## Oryza sativa Ubiquitin-ribosomal protein eS31y fusion protein (RPS27AB)

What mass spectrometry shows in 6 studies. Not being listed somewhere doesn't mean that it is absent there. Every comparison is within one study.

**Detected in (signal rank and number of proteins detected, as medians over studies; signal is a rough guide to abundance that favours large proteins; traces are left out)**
• seed [rank 42 of 6000 (1 study)]
• leaf [rank 94 of 6800 (4 studies, 10 to 200)]
• shoot (Oryza sativa with Rhizoctonia solani) [rank 150 of 4300 (1 study)]
• shoot [rank 160 of 4300 (1 study)]
• cultured cells [rank 1300 of 1900 (1 study)]

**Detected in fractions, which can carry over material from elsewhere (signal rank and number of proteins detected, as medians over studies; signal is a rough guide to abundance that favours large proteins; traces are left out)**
• shoot, extracellular vesicles [rank 61 of 3900 (1 study)]
• shoot, extracellular vesicles (Oryza sativa with Rhizoctonia solani) [rank 87 of 3300 (1 study)]